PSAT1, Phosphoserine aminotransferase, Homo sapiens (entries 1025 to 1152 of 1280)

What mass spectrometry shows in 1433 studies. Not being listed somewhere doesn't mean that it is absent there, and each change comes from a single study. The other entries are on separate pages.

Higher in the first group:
  50 µM mitragynine (24 h) vs DMSO vehicle [human HT-29 colorectal adenocarcinoma cells]: 1.9x (n=5)
  SARS-CoV infection (48 h) vs mock [human Huh7 hepatoma cells]: 1.3x (n=3)
  10 µM DUBTAC A1 (48 h) vs DMSO [human Huh7 cells]: 2.2x (n=3)
  serum starvation (0.01% FBS, 1 day) vs complete medium [proliferative early-passage human IMR90 lung fibroblasts]: 6.5x (n=3)
  hydrogen peroxide (2 h, lysed 24 h later) vs untreated [proliferative early-passage human IMR90 lung fibroblasts]: 2.4x (n=3)
  ATG12 knockout vs wild type [human H9 embryonic stem cell-derived induced neurons at day 20 of differentiation]: 1.5x (n=4)
  iPSC 201B7 vs parental dermal fibroblasts [human induced pluripotent stem cells 201B7 vs human dermal fibroblasts HDF1388 in culture]: 1.6x (n=3)
  MYC-CCNT1 modRNA vs mock transfection, 48 h [human pluripotent stem cell-derived 2D cardiomyocytes]: 1.6x
  pitavastatin plus GGPP vs pitavastatin alone, in BRAF-inhibitor resistant cells [human K029A melanoma cells]: 1.3x (n=3)
  ATP6V1E1 knockdown vs non-targeting control [lysosomes isolated by Lyso-IP from human K562 CRISPRi cells (total lysosomal extract)]: 1.5x (n=3)
  LIN28A shRNA knockdown vs scrambled shRNA [human imatinib-resistant ImR K562 cells transduced with shRNA]: 1.5x (n=3)
  hepatocellular carcinoma vs intrahepatic cholangiocarcinoma on normal liver [fresh-frozen tumour tissue from patients with liver or bile duct cancers]: 5.8x (n=6)
  bicalutamide-resistant vs parental [human LNCaP prostate cancer cells grown as 3D organoids in matrix]: 1.5x (n=4)
  LNCaP prostate cancer cells vs benign RWPE-1 cells, both in MEM [human LNCaP prostate cancer cells vs human RWPE-1 benign prostate epithelial cells]: 2.5x (n=3)
  lung tumor vs normal tumor-adjacent tissue [lung tissue of non-small cell lung cancer patients]: 2.8x (n=25)
  squamous cell carcinoma vs adenocarcinoma [early-stage non-small cell lung cancer tumours]: 1.7x (n=32)
  large cell carcinoma vs adenocarcinoma [early-stage non-small cell lung cancer tumours]: 1.5x (n=22)
  squamous cell carcinoma vs adenocarcinoma [primary non-small cell lung tumours from patients]: 2.4x (n=24)
  TGF-β1 vs untreated [human LX-2 hepatic stellate cell line lysates]: 1.8x (n=6)
  co-culture with neural progenitor cells vs spheroids alone [human MCF-7 breast cancer cells FACS-sorted from 3D spheroids]: 1.3x (n=4)
  Melbourne Medium vs conventional DMEM, both in 2D culture [human MCF-7 breast cancer cells]: 1.5x (n=4)
  Melbourne Medium vs conventional DMEM, both in 2D culture [human MDA-MB-231 breast cancer cells]: 2.1x (n=4)
  500 nM HSND80 (24 h) vs DMSO [human MDA-MB-231 breast cancer cells]: 2.6x (n=4)
  TR-57 (150 nM, 48 h) vs DMSO vehicle [human MDA-MB-231 triple-negative breast cancer cells]: 2.8x (n=11)
  Plasmax vs DMEM culture medium [human MDA-MB-231BR breast cancer cells]: 6.8x (n=3)
  E14 (1 µM, 18 h) vs DMSO [human MM.1S multiple myeloma cells]: 1.7x (n=4)
  IGF1 supplementation vs none, day 10 of differentiation [primary human myotubes differentiated in culture from skeletal muscle myoblasts in serum-free medium]: 1.8x (n=4)
  day 10 vs day 1 of differentiation, with IGF1 [primary human myotubes differentiated in culture from skeletal muscle myoblasts in serum-free medium]: 2.4x (n=4)
  IFN-γ (48 h) vs no IFN-γ, both with negative control siRNA [human NCI-H1944 lung adenocarcinoma cells]: 1.3x (n=3)
  IFN-γ (48 h) vs no IFN-γ, both with PTP4A1 siRNA [human NCI-H1944 lung adenocarcinoma cells]: 1.4x (n=3)
  doxycycline-induced CDS2 knockout vs DMSO vehicle [human OMM2.5 uveal melanoma cells expressing Cas9 with a doxycycline-inducible CDS2 sgRNA]: 1.5x (n=3)
  LDN-57444 (10 µM, 48 h) vs DMSO control [human OVCAR8 ovarian cancer cells]: 2.6x (n=4)
  JWJ-01-306 (5 days) vs DMSO [human pancreatic ductal adenocarcinoma cells]: 1.9x (n=3)
  sotorasib plus JWJ-01-306 vs sotorasib alone (5 days) [human pancreatic ductal adenocarcinoma cells]: 1.6x (n=3)
  day 59 duct-like organoids vs day 13 pancreatic progenitors [pancreatic cells differentiated in vitro from human embryonic stem cell line HUES8]: 2x (n=3)
  compound T (48 h) vs DMSO [human PC3 cells]: 1.7x (n=3)
  day 3 vs day 0 of neuronal induction, 2D culture [human ReNcell neural stem cells differentiated into neurons]: 1.5x (n=2)
  day 8 vs day 0 of neuronal induction, 2D culture [human ReNcell neural stem cells differentiated into neurons]: 2.2x (n=2)
  day 18 vs day 0 of neuronal induction, 2D culture [human ReNcell neural stem cells differentiated into neurons]: 2.3x (n=2)
  day 3 vs day 0 of neuronal induction, 3D culture [human ReNcell neural stem cells differentiated into neurons]: 1.5x (n=2)
  day 8 vs day 0 of neuronal induction, 3D culture [human ReNcell neural stem cells differentiated into neurons]: 1.4x (n=2)
  10 µM TBBPA vs DMSO (4 days) [in vitro differentiated human SGBS adipocytes]: 1.6x (n=4)
  10 µM TCBPA vs DMSO (4 days) [in vitro differentiated human SGBS adipocytes]: 1.6x (n=4)
  10 µM TBBPA vs DMSO (8 days) [in vitro differentiated human SGBS adipocytes]: 2.2x (n=4)
  10 µM TCBPA vs DMSO (8 days) [in vitro differentiated human SGBS adipocytes]: 2.4x (n=4)
  differentiation for 10 days vs undifferentiated, wild type [human SH-SY5Y neuroblastoma cells]: 2.4x (n=3)
  cysteine-free medium vs complete medium (24 h) [human SKBR3 cells]: 2.4x (n=4)
  10-fold excess cysteine vs complete medium (24 h) [human SKBR3 cells]: 2.1x (n=3)
  PRDX6 knockout vs wild type [human SNU475 hepatocarcinoma cells]: 3.7x (n=4)
  postoperative leakage vs no leakage, day 1 after surgery [postoperative abdominal drain fluid from patients after pancreatic surgery]: 2.1x (n=14)
  SW620 vs SW480 cells [human SW620 colorectal adenocarcinoma cells vs human SW480 colorectal adenocarcinoma cells]: 1.6x (n=3)
  chronic vs acute stimulation at day 8 [in vitro stimulated primary human T cells]: 2.2x (n=3)
  semantic dementia vs non-demented controls [laser-microdissected grey matter of temporal cortex from human post-mortem brain]: 2.3x (n=22)
  early-onset Alzheimer's disease vs age-matched cognitively unimpaired younger controls [post-mortem middle temporal lobe grey matter from human donors]: 1.9x (n=11)
  32 °C vs 37 °C in non-silencing control cells [human U-2 OS osteosarcoma cells]: 1.7x (n=4)
  EL133 vs DMSO [human U2OS cells]: 1.6x (n=4)
  Bardoxolone vs DMSO [human U2OS cells]: 1.9x (n=4)
  0.5 mM glyoxal (48 h) vs untreated [primary human umbilical vein endothelial cells (HUVEC)]: 2.7x (n=4)
  1 mM glyoxal (48 h) vs untreated [primary human umbilical vein endothelial cells (HUVEC)]: 3.1x (n=4)
  1 mM glyoxal (48 h) vs untreated [primary human umbilical vein endothelial cells (HUVEC) cultured in vitro]: 2.5x (n=4)
  100 mM ethanol for 48 h vs untreated [human VL-17A cells (HepG2 derivative overexpressing alcohol dehydrogenase and CYP2E1)]: 1.7x (n=5)
  MS chronic inactive lesion vs control white matter [laser-microdissected formalin-fixed post-mortem human brain tissue]: 2.7x (n=3)

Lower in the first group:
  term vs second trimester gestation [extracellular vesicles isolated from human amniotic fluid]: 2.4x (n=6)
  SARS-CoV-2 infection vs mock [primary human brain astrocytes cultured from healthy cortical tissue]: 1.7x (n=3)
  HIV-1 and SARS-CoV-2 co-infection vs mock [primary human brain astrocytes cultured from healthy cortical tissue]: 1.9x (n=3)
  TNT10 nanotube surface vs untreated titanium scaffold [human bone marrow mesenchymal stem cells (hBMSCs) cultured on porous Ti-6Al-4V scaffolds for 24 h]: 1.8x (n=3)
  adipogenic differentiation (14 days) vs undifferentiated [human bone marrow-derived mesenchymal stromal cells expanded in culture]: 3.3x (n=5)
  ERRα shRNA knockdown vs control shRNA [human Caki-1 clear cell renal carcinoma cells]: 1.7x (n=3)
  hESC-macrophage engraftment vs no macrophages, day 14 [engineered cardiac microtissues from human embryonic stem cell-derived cardiomyocytes and fibroblasts]: 1.7x (n=9)
  neurons vs neural progenitor cells [cortical neurons differentiated from human induced pluripotent stem cells vs neural progenitor cells differentiated from human induced pluripotent stem cells]: 2.1x (n=6)
  cortical organoids (IDMA medium) vs undifferentiated iPSCs [10-week cortical organoids differentiated from human induced pluripotent stem cells vs human induced pluripotent stem cells (UCLiOO017-A-1 line)]: 2.1x (n=3)
  cortical organoids (BrainPhys medium) vs undifferentiated iPSCs [10-week cortical organoids differentiated from human induced pluripotent stem cells vs human induced pluripotent stem cells (UCLiOO017-A-1 line)]: 4.5x (n=3)
  everolimus vs DMSO [CT5-3hTERT cancer-associated fibroblast spheroids]: 3.2x (n=3)
  omipalisib vs DMSO [CT5-3hTERT cancer-associated fibroblast spheroids]: 2.6x (n=3)
  FBL knockdown vs scrambled control, 48 h [cultured human cells]: 1.4x (n=3)
  FBL knockdown vs scrambled control, 96 h [cultured human cells]: 1.5x (n=3)
  STM METTL3 inhibitor vs DMSO [cultured human cells]: 1.3x (n=4)
  rosiglitazone vs solvent control [adipocytes differentiated in culture from stromal vascular fraction cells of human subcutaneous adipose tissue]: 2.9x (n=7)
  embryoid body differentiation vs undifferentiated stem cells [embryoid bodies differentiated from human HS980 embryonic stem cells vs human HS980 embryonic stem cells]: 2.2x (n=3)
  toxic epidermal necrolysis vs healthy skin [pan-cytokeratin-positive keratinocytes laser-microdissected from FFPE skin biopsies of people]: 1.9x (n=5)
  doxycycline-induced EWSR1-FLI1 knockdown vs untreated [human EW-22 Ewing sarcoma cells with doxycycline-inducible EWSR1-FLI1 shRNA]: 1.6x (n=3)
  neoplastic parenchyma vs histologically healthy acinar parenchyma [microdissected parenchymal regions of pancreas from pancreatic ductal adenocarcinoma patients]: 11x (n=9)
  YRDC knockdown vs control knockdown, both in high threonine medium [human GSC456 glioblastoma stem cells]: 1.3x (n=4)
  UVA irradiation (24 h) vs unirradiated [human HaCaT keratinocyte cell line]: 1.5x (n=5)
  conditioned medium from UVA-irradiated NHEK vs from non-irradiated NHEK [human HaCaT keratinocyte cell line]: 1.5x (n=7)
  gefitinib-resistant HCC827/GR vs parental HCC827 [human HCC827 lung adenocarcinoma cells]: 1.8x (n=3)
  TGFB1 (10 ng/mL, 48 h) vs untreated [human HCCLM3 hepatocellular carcinoma cells]: 2x (n=3)
  miR-497-5p mimic vs negative control mimic [human HCT116 colorectal cancer cells]: 1.7x (n=3)
  40 µM berberine vs DMSO control [human HCT116 colon cancer cells]: 2.1x (n=3, technical repeats)
  MFN2-FLAG re-expression vs MFN2 knockout [human HEK293 cells]: 1.6x (n=5)
  AOX expression in COX6B1 knockout vs COX6B1 knockout [human HEK293 cells]: 1.9x (n=3)
  chronic heat stress 39 °C for 4 days vs 37 °C, wild type [human HEK293T cells]: 3.3x (n=3)
  chronic heat stress 39 °C for 4 days vs 37 °C, Hsp90α knockout [human HEK293T cells]: 2.4x (n=3)
  chronic heat stress 39 °C for 4 days vs 37 °C, Hsp90β knockout [human HEK293T cells]: 2.1x (n=3)
  cPDS vs untreated [human HEK293T cells]: 1.5x (n=5)
  LYSET knockout vs wild type [lysosomes purified from human HEK293T cells]: 3.2x (n=3)
  high-dose deoxynivalenol vs DMSO vehicle [differentiated human HepaRG hepatocyte-like cells]: 1.6x (n=4)
  day 12 of HC3X differentiation vs day 0 undifferentiated [human induced pluripotent stem cells undergoing hepatogenic differentiation]: 2.7x (n=4)
  serum-free substitute vs fetal bovine serum at seeding, 1 week culture [3D spheroids of primary human hepatocytes]: 1.6x (n=4)
  serum-free substitute vs fetal bovine serum at seeding, 2 weeks culture [3D spheroids of primary human hepatocytes]: 1.6x (n=4)
  HCMV infection (72 h) vs mock, in wild-type cells [human HFF-1 foreskin fibroblasts]: 2.2x (n=4)
  venetoclax-azacitidine resistant subline vs parental [human HL-60 acute myeloid leukemia cells]: 1.7x (n=4)
  ATRA (10 µM, 72 h) vs no ATRA, wild type [human HL-60 cells]: quantified only in WT 72 h (n=2)
  sodium butyrate (0.5 mM, 5 days) vs undifferentiated [human HL-60 clone 15 cells]: 2.9x (n=4)
  sodium butyrate plus IL-5 (5 days) vs undifferentiated [human HL-60 clone 15 cells]: 3.1x (n=4)
  PSTK knockout vs wild type [human HT-1080 cells]: 1.6x (n=5)
  ionizing radiation-induced senescence vs proliferating cells [human hTERT RPE-1 retinal pigment epithelial cells]: 2x (n=4)
  MERS-CoV infection (24 h) vs mock [human Huh7 hepatoma cells]: 1.4x (n=3)
  day 7 vs day 0 of differentiation [human imBMEP-A immortalized bone marrow erythroid progenitor cells]: 2x (n=8)
  Inflachromene (5 days) vs untreated [proliferative early-passage human IMR90 lung fibroblasts]: 2.1x (n=3)
  induced hepatocytes vs iPSCs, both control [induced hepatocytes differentiated from human iPSCs in culture vs human induced pluripotent stem cells]: 3.8x (n=5)
  Ngn2-induced neurons (18 days) vs hiPSCs [human hiPSC-derived Ngn2-induced neurons vs human hiPSCs]: 5.8x (n=2)
  day 4 vs day 0 of neuronal differentiation [H9 human embryonic stem cells differentiating into induced neurons by NGN2 induction]: 2.6x (n=2)
  day 6 vs day 0 of neuronal differentiation [H9 human embryonic stem cells differentiating into induced neurons by NGN2 induction]: 3.4x (n=2)
  day 8 vs day 0 of neuronal differentiation [H9 human embryonic stem cells differentiating into induced neurons by NGN2 induction]: 3.3x (n=2)
  day 10 vs day 0 of neuronal differentiation [H9 human embryonic stem cells differentiating into induced neurons by NGN2 induction]: 3.6x (n=2)
  day 12 vs day 0 of neuronal differentiation [H9 human embryonic stem cells differentiating into induced neurons by NGN2 induction]: 3.6x (n=2)
  9 days of differentiation vs undifferentiated iPSCs [human iPSC-derived NGN2-induced glial-free excitatory neurons (igNeurons) differentiated from iPSCs]: 5.7x (n=3)
  day 40 neurons vs undifferentiated iPSCs [human iPSC-derived NGN2-induced glial-free excitatory neurons (igNeurons) differentiated from iPSCs]: 20x (n=3)
  day 7 of neuronal induction vs undifferentiated iPSCs [human iPSC-derived cells carrying doxycycline-inducible NGN2, cultured feeder-free]: 2.2x (n=3)
  day 14 of neuronal induction vs undifferentiated iPSCs [human iPSC-derived cells carrying doxycycline-inducible NGN2, cultured feeder-free]: 1.9x (n=3)
  TNFα and IL-1β stimulation (14 days) vs unstimulated [small extracellular vesicles from the supernatant of human iPSC-derived astrocytes]: 2x (n=5)
  day 60 vs day 5 of maturation, wild type [human iPSC-derived cardiomyocytes]: 5.9x (n=3)
  day 60 vs day 5 of maturation, cTnC D65A mutant [human iPSC-derived cardiomyocytes]: 4x (n=3)
  iPSC-derived endothelial cells (day 21) vs undifferentiated iPSCs [human iPSC-derived endothelial cells vs human induced pluripotent stem cells]: 2.7x (n=3)
  day 17 of differentiation vs day 0 [human induced pluripotent stem cells differentiated into keratinocytes in culture]: 2.2x (n=5)
  day 3 of neuronal differentiation vs undifferentiated iPSCs [human KOLF2.1J iPSCs differentiated into neurons in culture]: 2x (n=5)
  day 7 of neuronal differentiation vs undifferentiated iPSCs [human KOLF2.1J iPSCs differentiated into neurons in culture]: 3.1x (n=5)